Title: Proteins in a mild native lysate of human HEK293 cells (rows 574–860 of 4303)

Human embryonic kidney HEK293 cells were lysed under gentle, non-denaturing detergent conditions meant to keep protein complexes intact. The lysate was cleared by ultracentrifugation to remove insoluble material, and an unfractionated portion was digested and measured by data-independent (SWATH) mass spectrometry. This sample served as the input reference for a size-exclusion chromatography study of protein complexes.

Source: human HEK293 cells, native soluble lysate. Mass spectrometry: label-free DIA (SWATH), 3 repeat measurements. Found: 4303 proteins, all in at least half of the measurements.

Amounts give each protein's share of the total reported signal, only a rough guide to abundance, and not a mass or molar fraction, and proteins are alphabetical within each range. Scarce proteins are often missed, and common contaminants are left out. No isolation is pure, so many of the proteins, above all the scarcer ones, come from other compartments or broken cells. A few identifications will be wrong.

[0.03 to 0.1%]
symbol,protein,annotated in
ADSL,Adenylosuccinate lyase,
AKR1B1,Aldo-keto reductase family 1 member B1,cytoplasm
ALDH9A1,4-trimethylaminobutyraldehyde dehydrogenase,cytoplasm and cytosol
ANXA2,Annexin A2,secreted and extracellular space
AP1B1,AP-1 complex subunit beta-1,Golgi and cytoplasmic vesicle
AP2A1,AP-2 complex subunit alpha-1,cell membrane and membrane
ATAD1,Outer mitochondrial transmembrane helix translocase,mitochondrion and peroxisome
ATP5F1C,"ATP synthase F(1) complex subunit gamma, mitochondrial",mitochondrion
ATP5F1D,"ATP synthase F(1) complex subunit delta, mitochondrial",mitochondrion
ATP5ME,"ATP synthase F(0) complex subunit e, mitochondrial",mitochondrion
ATP5PF,"ATP synthase peripheral stalk subunit F6, mitochondrial",mitochondrion
ATXN10,Ataxin-10,cytoplasm and perinuclear region
BUB3,Mitotic checkpoint protein BUB3,nucleus and chromosome
BZW1,eIF5-mimic protein 2,
CNOT1,CCR4-NOT transcription complex subunit 1,cytoplasm and p-body
COLGALT1,Procollagen galactosyltransferase 1,endoplasmic reticulum
COX5B,"Cytochrome c oxidase subunit 5B, mitochondrial",mitochondrion
CPD,Carboxypeptidase D,cell membrane
CPNE1,Copine-1,nucleus and cytoplasm
DDX42,ATP-dependent RNA helicase DDX42,cytoplasm and nucleus
DEK,Protein DEK,nucleus
DIAPH1,Protein diaphanous homolog 1,cell membrane and cell projection
DLAT,"Dihydrolipoyllysine-residue acetyltransferase component of pyruvate dehydrogenase complex, mitochondrial",mitochondrion
DLST,"Dihydrolipoyllysine-residue succinyltransferase component of 2-oxoglutarate dehydrogenase complex, mitochondrial",mitochondrion and nucleus
DPYSL2,Dihydropyrimidinase-related protein 2,cytoplasm and cytosol
EEF1A2,Elongation factor 1-alpha 2,endoplasmic reticulum
EIF3D,Eukaryotic translation initiation factor 3 subunit D,cytoplasm
EIF3G,Eukaryotic translation initiation factor 3 subunit G,cytoplasm and nucleus
EIF4A3,Eukaryotic initiation factor 4A-III,nucleus and cytoplasm
EIF5B,Eukaryotic translation initiation factor 5B,cytoplasm
EIF6,Eukaryotic translation initiation factor 6,cytoplasm and nucleus
EMC1,ER membrane protein complex subunit 1,endoplasmic reticulum
ENO2,Gamma-enolase,cytoplasm and cell membrane
FABP5,Fatty acid-binding protein 5,cytoplasm and nucleus
FDFT1,Squalene synthase,endoplasmic reticulum
FDPS,Farnesyl pyrophosphate synthase,cytoplasm
FH,"Fumarate hydratase, mitochondrial",mitochondrion and cytoplasm
FUBP3,Far upstream element-binding protein 3,nucleus
GLA,Alpha-galactosidase A,lysosome
GLOD4,Glyoxalase domain-containing protein 4,mitochondrion
GPS1,COP9 signalosome complex subunit 1,cytoplasm and nucleus
HARS2,"Histidine--tRNA ligase, mitochondrial",mitochondrion
HNRNPF,Heterogeneous nuclear ribonucleoprotein F,nucleus and nucleoplasm
HNRNPL,Heterogeneous nuclear ribonucleoprotein L,nucleus and nucleoplasm
HNRNPUL1,Heterogeneous nuclear ribonucleoprotein U-like protein 1,nucleus
ILF2,Interleukin enhancer-binding factor 2,nucleus and nucleolus
IQGAP2,Ras GTPase-activating-like protein IQGAP2,
ITGB1,Integrin beta-1,cell membrane and cell projection
LAMP1,Lysosome-associated membrane glycoprotein 1,lysosome and endosome membrane
LMNB1,Lamin-B1,nucleus
LRRC40,Leucine-rich repeat-containing protein 40,
LUC7L2,Putative RNA-binding protein Luc7-like 2,nucleus and nucleoplasm
MAT2B,Methionine adenosyltransferase 2 subunit beta,
MTHFD1L,"Monofunctional C1-tetrahydrofolate synthase, mitochondrial",mitochondrion
MYO6,Unconventional myosin-VI,Golgi and nucleus
NDRG1,Protein NDRG1,cytoplasm and cytosol
NENF,Neudesin,secreted and extracellular space
NUDT21,Cleavage and polyadenylation specificity factor subunit 5,nucleus and cytoplasm
NUP155,Nuclear pore complex protein Nup155,nucleus and nuclear pore complex
NUP210,Nuclear pore membrane glycoprotein 210,nucleus and nuclear pore complex
NUP93,Nuclear pore complex protein Nup93,nucleus and nuclear pore complex
OTUB1,Ubiquitin thioesterase OTUB1,cytoplasm
OXCT1,"Succinyl-CoA:3-ketoacid coenzyme A transferase 1, mitochondrial",mitochondrion
PABPC3,Polyadenylate-binding protein 3,cytoplasm
PAFAH1B3,Platelet-activating factor acetylhydrolase IB subunit alpha1,cytoplasm
PDHA1,"Pyruvate dehydrogenase E1 component subunit alpha, somatic form, mitochondrial",mitochondrion
PFDN6,Prefoldin subunit 6,
PGLS,6-phosphogluconolactonase,cytoplasm
PGM2,Phosphopentomutase,cytoplasm and cytosol
PLD3,5'-3' exonuclease PLD3,endoplasmic reticulum and lysosome
PNPT1,"Polyribonucleotide nucleotidyltransferase 1, mitochondrial",cytoplasm and mitochondrion
PSMA2,Proteasome subunit alpha type-2,cytoplasm and nucleus
PSMB7,Proteasome subunit beta type-7,cytoplasm and nucleus
PSMD12,26S proteasome non-ATPase regulatory subunit 12,
PSMD7,26S proteasome non-ATPase regulatory subunit 7,
RAB1C,Putative Ras-related protein Rab-1C,membrane and cytoplasm
RBM12,RNA-binding protein 12,nucleus
RPLP0,Large ribosomal subunit protein uL10,nucleus and cytoplasm
RPLP0P6,Putative ribosomal protein uL10-like,
RPS15,Small ribosomal subunit protein uS19,cytoplasm
RPS4X,"Small ribosomal subunit protein eS4, X isoform",cytoplasm and nucleus
SEC22B,Vesicle-trafficking protein SEC22b,endoplasmic reticulum and Golgi
SEC63,Translocation protein SEC63 homolog,endoplasmic reticulum
SKP1,S-phase kinase-associated protein 1,
SLC25A1,"Tricarboxylate transport protein, mitochondrial",mitochondrion
SLC3A2,Amino acid transporter heavy chain SLC3A2,apical cell membrane and cell membrane
SLK,STE20-like serine/threonine-protein kinase,cytoplasm
SMC4,Structural maintenance of chromosomes protein 4,nucleus and cytoplasm
SOD1,Superoxide dismutase [Cu-Zn],cytoplasm and nucleus
SRPRB,Signal recognition particle receptor subunit beta,endoplasmic reticulum
SRSF11,Serine/arginine-rich splicing factor 11,nucleus
SSR1,Translocon-associated protein subunit alpha,endoplasmic reticulum
STMN2,Stathmin-2,cytoplasm and perinuclear region
SUCLA2,"Succinate--CoA ligase [ADP-forming] subunit beta, mitochondrial",mitochondrion
SUGT1,Protein SGT1 homolog,cytoplasm and nucleus
TBCE,Tubulin-specific chaperone E,cytoplasm and cytoskeleton
TCERG1,Transcription elongation regulator 1,nucleus
TFRC,Transferrin receptor protein 1,cell membrane and melanosome
TIMM44,Mitochondrial import inner membrane translocase subunit TIM44,mitochondrion
TPD52L2,Tumor protein D54,
TRMT10C,tRNA methyltransferase 10 homolog C,mitochondrion
TSN,Translin,cytoplasm and nucleus
TUBB4A,Tubulin beta-4A chain,cytoplasm and cytoskeleton
TXNDC12,Thioredoxin domain-containing protein 12,endoplasmic reticulum
UBC,Polyubiquitin-C,cytoplasm and nucleus
UBE2K,Ubiquitin-conjugating enzyme E2 K,cytoplasm
UBE2L3,Ubiquitin-conjugating enzyme E2 L3,nucleus and cytoplasm
UFL1,E3 UFM1-protein ligase 1,endoplasmic reticulum and cytoplasm
UNC45A,Protein unc-45 homolog A,cytoplasm and perinuclear region
VAPA,Vesicle-associated membrane protein-associated protein A,endoplasmic reticulum and cell membrane
VBP1,Prefoldin subunit 3,cytoplasm and nucleus
VDAC3,Non-selective voltage-gated ion channel VDAC3,mitochondrion and membrane
VIM,Vimentin,cytoplasm and cytoskeleton
XPO7,Exportin-7,cytoplasm and nucleus
XPOT,Exportin-T,nucleus and cytoplasm
YWHAH,14-3-3 protein eta,

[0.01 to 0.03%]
gene name,protein name,annotated in
ABCF2,ATP-binding cassette sub-family F member 2,
ACBD3,Golgi resident protein GCP60,Golgi and mitochondrion
ACSL3,Fatty acid CoA ligase Acsl3,mitochondrion and peroxisome
AFG3L2,Mitochondrial inner membrane m-AAA protease component AFG3L2,mitochondrion
AGK,"Acylglycerol kinase, mitochondrial",mitochondrion
AIP,AH receptor-interacting protein,cytoplasm
ALDH1B1,"Aldehyde dehydrogenase X, mitochondrial",mitochondrion
ANXA4,Annexin A4,zymogen granule membrane
APEH,Acylamino-acid-releasing enzyme,cytoplasm
ARF1,ADP-ribosylation factor 1,Golgi and synapse
ASS1,Argininosuccinate synthase,cytoplasm and cytosol
ATP5PB,"ATP synthase peripheral stalk subunit b, mitochondrial",mitochondrion
BCCIP,BRCA2 and CDKN1A-interacting protein,nucleus and cytoplasm
BZW2,eIF5-mimic protein 1,cytoplasm
CA2,Carbonic anhydrase 2,cytoplasm and cell membrane
CAPZA1,F-actin-capping protein subunit alpha-1,cytoplasm and cytoskeleton
CCDC47,PAT complex subunit CCDC47,endoplasmic reticulum and rough endoplasmic reticulum membrane
CCT6B,T-complex protein 1 subunit zeta-2,cytoplasm
CDC42,Cell division control protein 42 homolog,cell membrane and cytoplasm
CHORDC1,Cysteine and histidine-rich domain-containing protein 1,
CIAPIN1,Anamorsin,cytoplasm and nucleus
CKMT1A,"Creatine kinase U-type, mitochondrial",mitochondrion
CLIC4,Chloride intracellular channel protein 4,cytoplasm and cytoskeleton
CLPX,"ATP-dependent clpX-like chaperone, mitochondrial",mitochondrion
CLUH,Clustered mitochondria protein homolog,cytoplasm and cytoplasmic granule
CNN3,Calponin-3,
COPG2,Coatomer subunit gamma-2,cytoplasm and cytosol
COPS2,COP9 signalosome complex subunit 2,cytoplasm and nucleus
CPSF6,Cleavage and polyadenylation specificity factor subunit 6,nucleus and nucleoplasm
CRKL,Crk-like protein,
CTNNA1,Catenin alpha-1,cytoplasm and cytoskeleton
CTSB,Cathepsin B,lysosome and melanosome
CXADR,Coxsackievirus and adenovirus receptor,cell membrane and basolateral cell membrane
DCTPP1,dCTP pyrophosphatase 1,mitochondrion and nucleus
DDAH1,"N(G),N(G)-dimethylarginine dimethylaminohydrolase 1",
DIS3,Exosome complex exonuclease RRP44,cytoplasm and nucleus
DNAAF5,Dynein axonemal assembly factor 5,cytoplasm and dynein axonemal particle
DNAJA2,DnaJ homolog subfamily A member 2,membrane
DYNC1LI1,Cytoplasmic dynein 1 light intermediate chain 1,cytoplasm and chromosome
EIF3H,Eukaryotic translation initiation factor 3 subunit H,cytoplasm
EIF3J,Eukaryotic translation initiation factor 3 subunit J,cytoplasm
EIF3K,Eukaryotic translation initiation factor 3 subunit K,nucleus and cytoplasm
EIF3M,Eukaryotic translation initiation factor 3 subunit M,cytoplasm
EIF4B,Eukaryotic translation initiation factor 4B,
EIF4H,Eukaryotic translation initiation factor 4H,cytoplasm and perinuclear region
ELAC2,Zinc phosphodiesterase ELAC protein 2,mitochondrion and nucleus
ELOC,Elongin-C,nucleus
EMD,Emerin,nucleus
ENAH,Protein enabled homolog,cytoplasm and cytoskeleton
EPHX1,Epoxide hydrolase 1,microsome membrane and endoplasmic reticulum
FARSA,Phenylalanine--tRNA ligase alpha subunit,cytoplasm
FAU,Ubiquitin-like FUBI-ribosomal protein eS30 fusion protein,cytoplasm and nucleus
FKBP1A,Peptidyl-prolyl cis-trans isomerase FKBP1A,cytoplasm and cytosol
FKBP5,Peptidyl-prolyl cis-trans isomerase FKBP5,cytoplasm and nucleus
FKBP8,Peptidyl-prolyl cis-trans isomerase FKBP8,mitochondrion
GFM1,"Elongation factor G, mitochondrial",mitochondrion
GPD2,"Glycerol-3-phosphate dehydrogenase, mitochondrial",mitochondrion
GRPEL1,"GrpE protein homolog 1, mitochondrial",mitochondrion
GSR,"Glutathione reductase, mitochondrial",mitochondrion and cytoplasm
GSS,Glutathione synthetase,
HADH,"Hydroxyacyl-coenzyme A dehydrogenase, mitochondrial",mitochondrion
HK2,Hexokinase-2,mitochondrion and cytoplasm
HMGB3,High mobility group protein B3,nucleus and chromosome
HNRNPR,Heterogeneous nuclear ribonucleoprotein R,nucleus and microsome
IDH1,Isocitrate dehydrogenase [NADP] cytoplasmic,cytoplasm and cytosol
IDH2,"Isocitrate dehydrogenase [NADP], mitochondrial",mitochondrion
IDH3B,"Isocitrate dehydrogenase [NAD] subunit beta, mitochondrial",mitochondrion
IGF2BP1,Insulin-like growth factor 2 mRNA-binding protein 1,nucleus and cytoplasm
IRGQ,Immunity-related GTPase family Q protein,lysosome and cytoplasmic vesicle
KHDRBS1,"KH domain-containing, RNA-binding, signal transduction-associated protein 1",nucleus and cytoplasm
KIF11,Kinesin-like protein KIF11,cytoplasm and cytoskeleton
KRT19,"Keratin, type I cytoskeletal 19",
LAMB1,Laminin subunit beta-1,secreted and extracellular space
LAMP2,Lysosome-associated membrane glycoprotein 2,lysosome and endosome membrane
LARP1,La-related protein 1,cytoplasm and cytoplasmic granule
LGALS1,Galectin-1,secreted and extracellular space
LMAN1,Protein ERGIC-53,endoplasmic reticulum and Golgi
LMNB2,Lamin-B2,nucleus
MACF1,"Microtubule-actin cross-linking factor 1, isoforms 1/2/3/4/5",cytoplasm and cytoskeleton
MARCKS,Myristoylated alanine-rich C-kinase substrate,cell membrane and cytoplasm
MATR3,Matrin-3,nucleus
MCCC2,"Methylcrotonoyl-CoA carboxylase beta chain, mitochondrial",mitochondrion
MPST,3-mercaptopyruvate sulfurtransferase,cytoplasm and mitochondrion
MYBBP1A,Myb-binding protein 1A,cytoplasm and nucleus
MYG1,MYG1 exonuclease,nucleus and nucleoplasm
NCKAP1,Nck-associated protein 1,cell membrane and cell projection
NDUFAF2,NADH dehydrogenase [ubiquinone] 1 alpha subcomplex assembly factor 2,mitochondrion
NDUFV1,"NADH dehydrogenase [ubiquinone] flavoprotein 1, mitochondrial",mitochondrion
NOMO3,BOS complex subunit NOMO3,endoplasmic reticulum
NPLOC4,Nuclear protein localization protein 4 homolog,cytoplasm and cytosol
PACSIN2,Protein kinase C and casein kinase substrate in neurons protein 2,cytoplasm and cytoskeleton
PAIP1,Polyadenylate-binding protein-interacting protein 1,cytoplasm
PAK2,Serine/threonine-protein kinase PAK 2,cytoplasm and nucleus
PCBP3,Poly(rC)-binding protein 3,cytoplasm
PDLIM5,PDZ and LIM domain protein 5,postsynaptic density and presynapse
PDS5A,Sister chromatid cohesion protein PDS5 homolog A,nucleus
PEPD,Xaa-Pro dipeptidase,
PGAM4,Probable phosphoglycerate mutase 4,
PGM3,Phosphoacetylglucosamine mutase,
PITPNB,Phosphatidylinositol transfer protein beta isoform,Golgi and endoplasmic reticulum
PON2,Serum paraoxonase/arylesterase 2,membrane
PPIF,"Peptidyl-prolyl cis-trans isomerase F, mitochondrial",mitochondrion
PPP2CB,Serine/threonine-protein phosphatase 2A catalytic subunit beta isoform,cytoplasm and nucleus
PPP5C,Serine/threonine-protein phosphatase 5,nucleus and cytoplasm
PSAP,Prosaposin,lysosome and secreted
PSMB4,Proteasome subunit beta type-4,cytoplasm and nucleus
PSMB5,Proteasome subunit beta type-5,cytoplasm and nucleus
PSMB6,Proteasome subunit beta type-6,cytoplasm and nucleus
PSPC1,Paraspeckle component 1,nucleus and nucleolus
PTPN11,Tyrosine-protein phosphatase non-receptor type 11,cytoplasm and nucleus
PYCR2,Pyrroline-5-carboxylate reductase 2,cytoplasm and mitochondrion
PYGL,"Glycogen phosphorylase, liver form",cytoplasm and cytosol
RAB5C,Ras-related protein Rab-5C,cell membrane and early endosome membrane
RCC1,Regulator of chromosome condensation,nucleus and chromosome
RDX,Radixin,cell membrane and cytoplasm
RPA1,Replication protein A 70 kDa DNA-binding subunit,nucleus and pml body
RPL11,Large ribosomal subunit protein uL5,nucleus and nucleolus
RPL15,Large ribosomal subunit protein eL15,cytoplasm
RPL22,Large ribosomal subunit protein eL22,cytoplasm
RPL27,Large ribosomal subunit protein eL27,cytoplasm and cytosol
RPL3,Large ribosomal subunit protein uL3,nucleus and nucleolus
RPL9,Large ribosomal subunit protein uL6,cytoplasm
RPS17,Small ribosomal subunit protein eS17,cytoplasm and nucleus
RRBP1,Ribosome-binding protein 1,endoplasmic reticulum
SEPHS1,"Selenide, water dikinase 1",cell membrane and nucleus
SEPTIN2,Septin-2,cytoplasm and cytoskeleton
SEPTIN7,Septin-7,cytoplasm and chromosome
SEPTIN9,Septin-9,cytoplasm and cytoskeleton
SGTA,Small glutamine-rich tetratricopeptide repeat-containing protein alpha,cytoplasm and nucleus
SLC12A2,Solute carrier family 12 member 2,basolateral cell membrane
SLC25A31,ADP/ATP translocase 4,mitochondrion and membrane
SLIRP,"SRA stem-loop-interacting RNA-binding protein, mitochondrial",mitochondrion and nucleus
SMS,Spermine synthase,
SNRPD2,Small nuclear ribonucleoprotein Sm D2,cytoplasm and cytosol
SNRPD3,Small nuclear ribonucleoprotein Sm D3,cytoplasm and cytosol
SNX2,Sorting nexin-2,early endosome membrane and cell projection
SOD2,"Superoxide dismutase [Mn], mitochondrial",mitochondrion
SPAG9,C-Jun-amino-terminal kinase-interacting protein 4,cytoplasm and perinuclear region
SRP14,Signal recognition particle 14 kDa protein,cytoplasm
SRP54,Signal recognition particle subunit SRP54,nucleus and cytoplasm
SRP9,Signal recognition particle 9 kDa protein,cytoplasm
SRPRA,Signal recognition particle receptor subunit alpha,endoplasmic reticulum
ST13P5,Putative protein FAM10A5,cytoplasm
SUPT5H,Transcription elongation factor SPT5,nucleus
SURF4,Surfeit locus protein 4,endoplasmic reticulum and Golgi
TARDBP,TAR DNA-binding protein 43,nucleus and cytoplasm
TBCD,Tubulin-specific chaperone D,cell junction and tight junction
TES,Testin,cytoplasm and cell junction
TMEM33,Transmembrane protein 33,endoplasmic reticulum and melanosome
TMEM43,Transmembrane protein 43,endoplasmic reticulum and nucleus
TNPO3,Transportin-3,nucleus and cytoplasm
TOMM34,Mitochondrial import receptor subunit TOM34,cytoplasm and mitochondrion
TRIP13,Pachytene checkpoint protein 2 homolog,
TXLNA,Alpha-taxilin,
TYMS,Thymidylate synthase,nucleus and cytoplasm
UBAP2L,Ubiquitin-associated protein 2-like,nucleus and chromosome
UBE2N,Ubiquitin-conjugating enzyme E2 N,nucleus and cytoplasm
UBE2O,(E3-independent) E2 ubiquitin-conjugating enzyme,cytoplasm and nucleus
UBE2V2,Ubiquitin-conjugating enzyme E2 variant 2,
UBR4,E3 ubiquitin-protein ligase UBR4,cytoplasm and cytoskeleton
UGGT1,UDP-glucose:glycoprotein glucosyltransferase 1,endoplasmic reticulum
UPF1,Regulator of nonsense transcripts 1,cytoplasm and p-body
UQCRB,Cytochrome b-c1 complex subunit 7,mitochondrion
UQCRFS1,"Cytochrome b-c1 complex subunit Rieske, mitochondrial",mitochondrion
USO1,General vesicular transport factor p115,cytoplasm and cytosol
USP7,Ubiquitin carboxyl-terminal hydrolase 7,nucleus and cytoplasm
WDR1,WD repeat-containing protein 1,cytoplasm and cytoskeleton
WNK1,Serine/threonine-protein kinase WNK1,cytoplasm and nucleus
YARS2,"Tyrosine--tRNA ligase, mitochondrial",mitochondrion
YWHAG,14-3-3 protein gamma,cytoplasm and cytosol
ZW10,Centromere/kinetochore protein zw10 homolog,cytoplasm and endoplasmic reticulum